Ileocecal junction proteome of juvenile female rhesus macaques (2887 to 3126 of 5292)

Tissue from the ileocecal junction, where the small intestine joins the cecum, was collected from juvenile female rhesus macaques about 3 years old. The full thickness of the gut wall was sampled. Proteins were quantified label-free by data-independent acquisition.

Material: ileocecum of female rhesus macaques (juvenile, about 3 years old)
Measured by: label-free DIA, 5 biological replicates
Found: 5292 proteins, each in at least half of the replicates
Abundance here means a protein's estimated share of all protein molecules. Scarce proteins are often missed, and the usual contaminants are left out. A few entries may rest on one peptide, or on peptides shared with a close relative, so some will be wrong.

| gene or accession | accession | description | share (ppm) | detected in |
| --- | --- | --- | --- | --- |
| KLHDC4 | F6Q2Y4 | Kelch domain containing 4 | 11 | 5/5 |
| PSMF1 | G7N2Q4 | Proteasome inhibitor PI31 subunit | 11 | 5/5 |
| ACAP2 | A0A1D5QU57 | Arf-GAP with coiled-coil, ANK repeat and PH domain-containing protein | 11 | 5/5 |
| MCM5 | F6QKN8 | DNA replication licensing factor MCM5 | 11 | 5/5 |
| A0A1D5RB34 | A0A1D5RB34 |  | 11 | 4/5 |
| USP9X | F6RFN9 | ubiquitinyl hydrolase 1 | 11 | 5/5 |
| FLOT2 | F7ECQ7 | Flotillin | 11 | 5/5 |
| GTPBP1 | A0A1D5REG1 | GTP-binding protein 1 | 11 | 5/5 |
| A0A1D5QUA2 | A0A1D5QUA2 |  | 11 | 5/5 |
| TRIP6 | F7HPJ8 | Thyroid hormone receptor interactor 6 | 11 | 5/5 |
| PLIN4 | F7FM35 | Perilipin 4 | 11 | 5/5 |
| A0A1D5QYQ7 | A0A1D5QYQ7 |  | 11 | 4/5 |
| ARHGAP12 | F6SL85 | Rho GTPase-activating protein 12 | 11 | 4/5 |
| EGK_06896 | G7NC19 | Interleukin-18 | 11 | 5/5 |
| LCLAT1 | F6QWR0 | Lysocardiolipin acyltransferase 1 | 11 | 5/5 |
| EGK_13498 | G7MNS0 | Cytochrome P450 3A | 11 | 5/5 |
| PARP4 | A0A1D5R6M9 | Poly [ADP-ribose] polymerase | 11 | 5/5 |
| INTS7 | F6SRF5 | Integrator complex subunit 7 | 11 | 4/5 |
| COPG2 | A0A1D5QXL9 | Coatomer subunit gamma | 11 | 5/5 |
| EGK_04243 | G7N5S2 | Sin3 histone deacetylase corepressor complex component SDS3 | 11 | 5/5 |
| TAGLN3 | G7MK53 | Transgelin | 11 | 3/5 |
| MTMR9 | G7N0I0 | Myotubularin-related protein 9 | 11 | 5/5 |
| COQ8A | F7F8M4 | Atypical kinase COQ8A, mitochondrial | 11 | 5/5 |
| FN3K | F6TWG7 | protein-ribulosamine 3-kinase | 11 | 5/5 |
| A0A1D5Q6T1 | A0A1D5Q6T1 |  | 11 | 5/5 |
| COL28A1 | A0A1D5R744 | Collagen alpha-1(XXVIII) chain | 11 | 4/5 |
| EARS2 | F6R4X7 | Nondiscriminating glutamyl-tRNA synthetase EARS2, mitochondrial | 11 | 5/5 |
| A0A1D5QK63 | A0A1D5QK63 |  | 11 | 5/5 |
| ACE | A0A1D5R9B8 | Angiotensin-converting enzyme | 11 | 5/5 |
| A0A1D5Q2Z9 | A0A1D5Q2Z9 |  | 11 | 5/5 |
| UFD1 | F6SHL7 | Ubiquitin recognition factor in ER associated degradation 1 | 11 | 5/5 |
| TRAM1 | F7GCV4 | Translocating chain-associated membrane protein | 11 | 5/5 |
| RHOB | G7N9H0 | Rho-related GTP-binding protein RhoB | 11 | 5/5 |
| PRMT5 | H9FNP7 | Protein arginine N-methyltransferase 5 | 11 | 5/5 |
| LPCAT2 | A0A1D5Q5F4 | Lysophosphatidylcholine acyltransferase 2 | 11 | 5/5 |
| CCDC93 | A0A1D5Q7M7 | Coiled-coil domain-containing protein 93 | 11 | 5/5 |
| DBT | A0A1D5R7T4 | Dihydrolipoamide acetyltransferase component of pyruvate dehydrogenase complex | 11 | 5/5 |
| EGK_02462 | G7N4Z1 | Endoplasmic reticulum-Golgi intermediate compartment protein | 11 | 5/5 |
| COQ6 | A0A1D5RHW5 | Ubiquinone biosynthesis monooxygenase COQ6, mitochondrial | 11 | 5/5 |
| RTF1 | F6SCU9 | RNA polymerase-associated protein RTF1 homolog | 11 | 4/5 |
| EGFR | A0A1D5QLH2 | Receptor protein-tyrosine kinase | 11 | 5/5 |
| SNX29 | F6SDQ2 | Sorting nexin 29 | 11 | 4/5 |
| F6QQ79 | F6QQ79 |  | 11 | 4/5 |
| TSPAN8 | I0FUP0 | Tetraspanin | 11 | 5/5 |
| ZDHHC5 | G7ND99 | Palmitoyltransferase | 11 | 4/5 |
| WASF3 | F7DDG6 | Wiskott-Aldrich syndrome protein family member | 11 | 5/5 |
| A0A1D5R7H0 | A0A1D5R7H0 |  | 11 | 5/5 |
| CTPS2 | G7NSB3 | CTP synthase | 11 | 5/5 |
| PMPCA | F7DRX8 | Mitochondrial-processing peptidase subunit alpha | 11 | 5/5 |
| NAXD | A0A1I7Q469 | ATP-dependent (S)-NAD(P)H-hydrate dehydratase | 11 | 5/5 |
| HID1 | F7FA66 | HID1 domain containing | 11 | 4/5 |
| WAS | H9ZD75 | Actin nucleation-promoting factor WAS | 11 | 5/5 |
| SEPHS1 | H9Z6J2 | Selenide, water dikinase 1 | 11 | 5/5 |
| MAPT | F6R387 | Microtubule-associated protein | 11 | 3/5 |
| RNF214 | G7NCA4 | RING finger protein 214 | 11 | 5/5 |
| STARD10 | A0A1D5RCW9 | StAR related lipid transfer domain containing 10 | 11 | 5/5 |
| CERS6 | F7CYG3 | Ceramide synthase 6 | 11 | 5/5 |
| TRAPPC1 | F6Z280 | Potassium voltage-gated channel subfamily A regulatory beta subunit 3 | 11 | 5/5 |
| HSPBP1 | F7H7X0 | Hsp70-binding protein 1 | 11 | 5/5 |
| SEC63 | F6U4K6 | Translocation protein SEC63 homolog | 11 | 5/5 |
| ATM | F6XCB4 | Serine-protein kinase ATM | 11 | 5/5 |
| F7GZF7 | F7GZF7 |  | 11 | 5/5 |
| F6VEP0 | F6VEP0 |  | 11 | 5/5 |
| NRM | G7MRG0 | Nurim | 11 | 5/5 |
| MRPS9 | F7CGI1 | Small ribosomal subunit protein uS9m | 11 | 5/5 |
| VPS26B | A0A1D5Q748 | VPS26, retromer complex component B | 11 | 5/5 |
| PODN | F6SJS8 | Podocan | 11 | 5/5 |
| F7EEB8 | F7EEB8 |  | 11 | 5/5 |
| ATXN2L | F7FFJ8 | Ataxin 2 like | 11 | 5/5 |
| STYXL1 | A0A1D5QCI8 | Serine/threonine/tyrosine interacting like 1 | 11 | 5/5 |
| FHL3 | A0A1D5QLX7 | Four and a half LIM domains protein 3 | 11 | 5/5 |
| IPO11 | F6VU09 | Importin-11 | 11 | 5/5 |
| BOP1 | F7GBS7 | Ribosome biogenesis protein BOP1 | 11 | 5/5 |
| CALB2 | G7NQP7 | Calretinin | 11 | 5/5 |
| CHMP4A | F7EHH2 | Transmembrane 9 superfamily member | 11 | 4/5 |
| A0A1D5RHL4 | A0A1D5RHL4 |  | 11 | 5/5 |
| APOC2 | G7NMB2 | Apolipoprotein C-II | 11 | 5/5 |
| ST14 | F7FJ61 | matriptase | 11 | 5/5 |
| EGK_17375 | G7MWP6 | Kunitz-type protease inhibitor 1 | 11 | 5/5 |
| EGK_05841 | G7NBK1 | VWFD domain-containing protein | 11 | 5/5 |
| COMMD8 | A0A1D5Q369 | COMM domain containing 8 | 11 | 5/5 |
| MRPL50 | F7HT84 | Large ribosomal subunit protein mL50 | 11 | 5/5 |
| RNASEH2A | F6U5A6 | Ribonuclease | 11 | 5/5 |
| MPZ | F7DA08 | Myelin protein P0 | 11 | 5/5 |
| A0A1D5R848 | A0A1D5R848 |  | 11 | 4/5 |
| CGGBP1 | F7BWR7 | CGG triplet repeat-binding protein 1 | 11 | 5/5 |
| PRC1 | A0A1D5Q056 | Protein regulator of cytokinesis 1 | 11 | 5/5 |
| PPWD1 | F7G0S3 | Peptidylprolyl isomerase domain and WD repeat-containing protein 1 | 11 | 4/5 |
| PCK1 | F6ZDT7 | Phosphoenolpyruvate carboxykinase, cytosolic [GTP] | 11 | 5/5 |
| ACTR8 | F6SIB6 | Actin-related protein 8 | 11 | 4/5 |
| EPS8 | F6TUH1 | Epidermal growth factor receptor kinase substrate 8 | 11 | 5/5 |
| A0A1D5QZW2 | A0A1D5QZW2 |  | 11 | 5/5 |
| SGTA | F7FGF5 | Small glutamine-rich tetratricopeptide repeat-containing protein alpha | 11 | 5/5 |
| FECH | A0A1D5R8B8 | Ferrochelatase | 11 | 5/5 |
| MVD | F7D4H8 | Diphosphomevalonate decarboxylase | 11 | 5/5 |
| F7END8 | F7END8 |  | 11 | 4/5 |
| NOP58 | A0A1D5Q1C2 | Nucleolar protein 58 | 11 | 5/5 |
| ARMC8 | A0A1D5Q324 | Armadillo repeat-containing protein 8 | 11 | 5/5 |
| FNDC3A | F6X0Z5 | Fibronectin type-III domain-containing protein 3A | 11 | 4/5 |
| ARFGEF2 | A0A1D5Q167 | ADP ribosylation factor guanine nucleotide exchange factor 2 | 11 | 5/5 |
| F7HTW8 | F7HTW8 |  | 11 | 5/5 |
| A0A1D5Q3M7 | A0A1D5Q3M7 |  | 11 | 5/5 |
| LMO7 | F7BN49 | LIM domain 7 | 11 | 5/5 |
| F7GF27 | F7GF27 |  | 11 | 5/5 |
| CCDC9 | A0A1D5QV08 | Coiled-coil domain containing 9 | 11 | 4/5 |
| ASCC2 | A0A1D5QRM3 | Activating signal cointegrator 1 complex subunit 2 | 11 | 5/5 |
| MAP2K3 | F6UE97 | mitogen-activated protein kinase kinase | 11 | 5/5 |
| SCFD1 | F7CB41 | Sec1 family domain-containing protein 1 | 11 | 5/5 |
| NXPE1 | A0A1D5QX48 | Neurexophilin and PC-esterase domain family member 1 | 11 | 3/5 |
| PKN1 | A0A1D5QRX5 | Serine/threonine-protein kinase N1 | 11 | 5/5 |
| GOSR1 | A0A1D5Q2U8 | Golgi SNAP receptor complex member 1 | 11 | 5/5 |
| G7MJ16 | G7MJ16 |  | 11 | 5/5 |
| GHITM | F6YLT5 | Growth hormone-inducible transmembrane protein | 11 | 5/5 |
| EI24 | A0A1D5QR20 | EI24 autophagy associated transmembrane protein | 10 | 4/5 |
| MMP9 | F6W5A7 | Matrix metalloproteinase-9 | 10 | 4/5 |
| EML3 | H9FSH0 | Echinoderm microtubule-associated protein-like 3 | 10 | 5/5 |
| WDFY1 | G7N920 | WD repeat and FYVE domain-containing protein 1 | 10 | 5/5 |
| PCOLCE | A0A1D5QS54 | Procollagen C-endopeptidase enhancer 1 | 10 | 5/5 |
| VPS13C | F7D6M1 | Vacuolar protein sorting 13 homolog C | 10 | 5/5 |
| FOXRED1 | F7HSU5 | FAD-dependent oxidoreductase domain-containing protein 1 | 10 | 5/5 |
| AZGP1 | F6YWS9 | Zinc-alpha-2-glycoprotein | 10 | 5/5 |
| PYCARD | F7EZX3 | Apoptosis-associated speck-like protein containing a CARD | 10 | 5/5 |
| MAN2A1 | F7EHM7 | Alpha-mannosidase | 10 | 5/5 |
| OXSR1 | A0A1D5R0F4 | Serine/threonine-protein kinase OSR1 | 10 | 5/5 |
| SETD7 | A0A1D5R2S6 | Histone-lysine N-methyltransferase SETD7 | 10 | 4/5 |
| IL6ST | F7FX97 | Interleukin-6 receptor subunit beta | 10 | 5/5 |
| EGK_06629 | G7NE74 | Nuclear pore complex protein Nup98-Nup96 | 10 | 5/5 |
| CAD | A0A1D5QNQ2 | Carbamoyl-phosphate synthetase 2, aspartate transcarbamylase, and dihydroorotase | 10 | 5/5 |
| TBL2 | A0A1D5QEB7 | Transducin beta like 2 | 10 | 5/5 |
| CARTPT | F6WIA0 | Cocaine- and amphetamine-regulated transcript protein | 10 | 5/5 |
| A0A1D5R483 | A0A1D5R483 |  | 10 | 5/5 |
| ISG15 | A0A1D5QQL5 | Ubiquitin-like protein ISG15 | 10 | 4/5 |
| PRKAG1 | A0A1D5QBF2 | 5'-AMP-activated protein kinase subunit gamma-1 | 10 | 5/5 |
| NRF1 | A0A1D5QDT6 | Nuclear respiratory factor 1 | 10 | 3/5 |
| RNASE4 | F7FYP1 | Ribonuclease 4 | 10 | 5/5 |
| NEK9 | F6U7G5 | Serine/threonine-protein kinase Nek9 | 10 | 5/5 |
| ECPAS | F7HE01 | Proteasome adapter and scaffold protein ECM29 | 10 | 5/5 |
| ZC3H4 | F7GSF2 | Zinc finger CCCH domain-containing protein 4 | 10 | 5/5 |
| AASDHPPT | F7GS66 | L-aminoadipate-semialdehyde dehydrogenase-phosphopantetheinyl transferase | 10 | 5/5 |
| F7H7B1 | F7H7B1 |  | 10 | 5/5 |
| MRPL47 | F6ZQ94 | Large ribosomal subunit protein uL29m | 10 | 4/5 |
| PRP4K | H9G1E3 | Serine/threonine-protein kinase PRP4 homolog | 10 | 5/5 |
| ZC3H14 | F6Q8X3 | Zinc finger CCCH domain-containing protein 14 | 10 | 5/5 |
| F6TG20 | F6TG20 |  | 10 | 5/5 |
| SMARCA5 | F6Q1Z2 | SWI/SNF related, matrix associated, actin dependent regulator of chromatin, subfamily a, member 5 | 10 | 5/5 |
| PIK3R1 | F7BZL6 | Phosphatidylinositol 3-kinase regulatory subunit alpha | 10 | 5/5 |
| XRN2 | H9FRE3 | 5'-3' exoribonuclease | 10 | 5/5 |
| ATE1 | F7E865 | Arginyl-tRNA--protein transferase 1 | 10 | 5/5 |
| F6SEH5 | F6SEH5 |  | 10 | 5/5 |
| GIMAP8 | F7FRE9 | GTPase IMAP family member 8 | 10 | 5/5 |
| EGK_15326 | G7MQB2 | HBS1-like protein | 10 | 5/5 |
| A0A1D5Q105 | A0A1D5Q105 |  | 10 | 5/5 |
| ABAT | A0A1D5QSB1 | 4-aminobutyrate aminotransferase | 10 | 5/5 |
| H9FPF5 | H9FPF5 |  | 10 | 5/5 |
| CARM1 | F7FM60 | Histone-arginine methyltransferase CARM1 | 10 | 5/5 |
| A0A1D5RJM0 | A0A1D5RJM0 |  | 10 | 3/5 |
| PPOX | F6WU54 | Protoporphyrinogen oxidase | 10 | 4/5 |
| EXOC8 | F7BWL3 | Exocyst complex component 8 | 10 | 5/5 |
| A0A1D5Q0S1 | A0A1D5Q0S1 |  | 10 | 5/5 |
| PPP6C | A0A1D5QED9 | Serine/threonine-protein phosphatase | 10 | 5/5 |
| NIF3L1 | F7B590 | NIF3-like protein 1 | 10 | 5/5 |
| RABGGTA | F7FK93 | Geranylgeranyl transferase type-2 subunit alpha | 10 | 5/5 |
| PUM1 | F6Z785 | Pumilio homolog 1 | 10 | 5/5 |
| C16H17orf49 | F7EYY4 | BPTF-associated chromatin complex component 1 | 10 | 5/5 |
| A0A1D5RCQ1 | A0A1D5RCQ1 |  | 10 | 5/5 |
| NFIC | A0A1D5RF27 | Nuclear factor 1 | 10 | 4/5 |
| F7BNM4 | F7BNM4 |  | 10 | 5/5 |
| G7MGH8 | G7MGH8 |  | 10 | 5/5 |
| SMARCC2 | A0A1D5RIN8 | SWI/SNF related, matrix associated, actin dependent regulator of chromatin subfamily c member 2 | 10 | 5/5 |
| SUSD2 | H9H481 | Sushi domain containing 2 | 10 | 4/5 |
| DECR2 | F6WJI8 | Peroxisomal 2,4-dienoyl-CoA reductase [(3E)-enoyl-CoA-producing] | 10 | 5/5 |
| IGF2BP2 | F7F9A6 | Insulin-like growth factor 2 mRNA-binding protein 2 | 10 | 5/5 |
| TWF2 | F6UZG1 | Twinfilin actin binding protein 2 | 10 | 5/5 |
| A0A1D5QZU9 | A0A1D5QZU9 |  | 10 | 4/5 |
| TMEM38B | F7H2N6 | Transmembrane protein 38B | 10 | 5/5 |
| F6WRZ0 | F6WRZ0 |  | 10 | 5/5 |
| EGK_10277 | G7NMP5 | Calcium homeostasis endoplasmic reticulum protein | 10 | 5/5 |
| A0A1D5QZA0 | A0A1D5QZA0 |  | 10 | 3/5 |
| PPAT | F7GPV9 | Amidophosphoribosyltransferase | 10 | 5/5 |
| ATP6V1D | F7EFE2 | V-type proton ATPase subunit D | 10 | 5/5 |
| DOCK9 | A0A1D5QQQ3 | Dedicator of cytokinesis 9 | 10 | 5/5 |
| SMTN | A0A1D5QTV4 | Smoothelin | 10 | 5/5 |
| SPTLC2 | A0A1D5Q2N7 | serine C-palmitoyltransferase | 10 | 5/5 |
| EFEMP2 | F6QSF0 | EGF-containing fibulin-like extracellular matrix protein 2 | 10 | 5/5 |
| A0A1D5QD14 | A0A1D5QD14 |  | 10 | 4/5 |
| C1orf163 | G7MH09 | Cytochrome c oxidase assembly factor 7 | 10 | 4/5 |
| MYO6 | A0A1D5QGD8 | Unconventional myosin-VI | 10 | 5/5 |
| CASC4 | H9FPH5 | Protein GOLM2 | 10 | 5/5 |
| AFAP1 | A0A1D5QGJ2 | Actin filament-associated protein 1 | 10 | 4/5 |
| NADK2 | F6VVN6 | NAD kinase 2, mitochondrial | 10 | 5/5 |
| ERO1A | A0A1D5QIC4 | ERO1-like protein alpha | 10 | 5/5 |
| MSH6 | F6UF63 | DNA mismatch repair protein | 10 | 5/5 |
| CUL1 | F6UKV3 | Cullin 1 | 10 | 5/5 |
| A0A1D5Q215 | A0A1D5Q215 |  | 10 | 3/5 |
| F7EBS1 | F7EBS1 |  | 10 | 5/5 |
| NXT2 | F6XG98 | NTF2-related export protein 2 isoform 1 | 10 | 4/5 |
| EGK_07189 | G7NF70 | Protein transport protein sec16 | 10 | 4/5 |
| VKORC1L1 | A0A1D5Q1P1 | vitamin-K-epoxide reductase (warfarin-sensitive) | 10 | 5/5 |
| ARFGAP2 | A0A1D5Q9W7 | ADP-ribosylation factor GTPase-activating protein 2 | 10 | 5/5 |
| A0A1D5QUE9 | A0A1D5QUE9 |  | 10 | 5/5 |
| F6X927 | F6X927 |  | 10 | 5/5 |
| PLBD1 | F6TC57 | Phospholipase B-like | 10 | 5/5 |
| PLEKHF2 | F7ASZ1 | Pleckstrin homology domain-containing family F member 2 | 10 | 5/5 |
| SMYD5 | F7FKQ3 | Protein-lysine N-trimethyltransferase SMYD5 | 10 | 5/5 |
| A0A1D5Q8K6 | A0A1D5Q8K6 |  | 10 | 5/5 |
| USP47 | F6WNB6 | Ubiquitin carboxyl-terminal hydrolase 47 | 10 | 5/5 |
| A0A1D5QQI2 | A0A1D5QQI2 |  | 10 | 5/5 |
| RBM4B | H9G0H8 | RNA-binding protein 4B | 10 | 5/5 |
| LTF | F7BYZ5 | Lactotransferrin | 10 | 5/5 |
| F6UEQ4 | F6UEQ4 |  | 10 | 4/5 |
| A0A1D5QGL6 | A0A1D5QGL6 |  | 10 | 5/5 |
| PEX14 | F7FS99 | Peroxisomal membrane protein PEX14 | 10 | 5/5 |
| STXBP2 | A0A1D5R1L5 | Syntaxin binding protein 2 | 10 | 4/5 |
| ACP2 | F6TCU1 | Lysosomal acid phosphatase | 10 | 5/5 |
| TNPO2 | F6U5E9 | Transportin 2 | 10 | 5/5 |
| EPM2AIP1 | A0A1D5QGL5 | EPM2A interacting protein 1 | 9.9 | 5/5 |
| LOC114677048 | A0A1D5REB6 | trypsin | 9.9 | 5/5 |
| A0A1D5R216 | A0A1D5R216 |  | 9.9 | 5/5 |
| SUN1 | F7HLL7 | Sad1 and UNC84 domain containing 1 | 9.9 | 5/5 |
| MAP7D1 | H9FWZ1 | MAP7 domain-containing protein 1 | 9.9 | 5/5 |
| EGK_11375 | G7MKL4 | Mucin 13, cell surface associated | 9.9 | 4/5 |
| OAS3 | A0A1D5Q3B6 | 2'-5'-oligoadenylate synthase 3 | 9.9 | 5/5 |
| RNPC3 | F7EVL6 | RNA-binding region-containing protein 3 | 9.9 | 4/5 |
| ITPK1 | H9FU36 | Inositol-tetrakisphosphate 1-kinase | 9.9 | 5/5 |
| EGK_07760 | G7NGA0 | Frataxin, mitochondrial | 9.9 | 5/5 |
| A0A1D5R1D9 | A0A1D5R1D9 |  | 9.9 | 5/5 |
| F7HJ16 | F7HJ16 |  | 9.9 | 5/5 |
| PTP4A2 | H9EN39 | Protein tyrosine phosphatase 4A2 | 9.9 | 5/5 |
| LAMTOR3 | G7MTI2 | Ragulator complex protein LAMTOR3 | 9.9 | 5/5 |
| MRE11 | F6XTP2 | Double-strand break repair protein | 9.9 | 5/5 |
| F6RVB4 | F6RVB4 |  | 9.9 | 5/5 |
| F7HET5 | F7HET5 |  | 9.9 | 5/5 |
| A0A1D5Q6N4 | A0A1D5Q6N4 |  | 9.9 | 5/5 |
| F7HQL2 | F7HQL2 |  | 9.9 | 5/5 |
| F7GXK2 | F7GXK2 |  | 9.9 | 5/5 |
| CIAO1 | F6SGP0 | Probable cytosolic iron-sulfur protein assembly protein CIAO1 | 9.9 | 4/5 |
| F7CDQ0 | F7CDQ0 |  | 9.9 | 5/5 |
| NMRAL1 | F7D894 | NmrA-like family domain-containing protein 1 | 9.9 | 5/5 |
| CBX5 | F7C841 | Chromobox 5 | 9.8 | 5/5 |
| F7ADC4 | F7ADC4 |  | 9.8 | 5/5 |